Equus caballus REELD1 – Isoform of A0A9L0TNH3, Reeler domain containing 1

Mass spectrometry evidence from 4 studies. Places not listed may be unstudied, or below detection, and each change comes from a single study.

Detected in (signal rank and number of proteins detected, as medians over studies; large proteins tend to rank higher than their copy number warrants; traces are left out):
endometrium; rank 1300 of 2000 (1 study)
myofibroblasts; rank 1900 of 3200 (1 study)
left ventricle; rank 1800 of 2700 (1 study)
articular cartilage; rank 2000 of 3000 (1 study)
right atrium; rank 2000 of 3000 (1 study)
left atrium; rank 2000 of 3100 (1 study)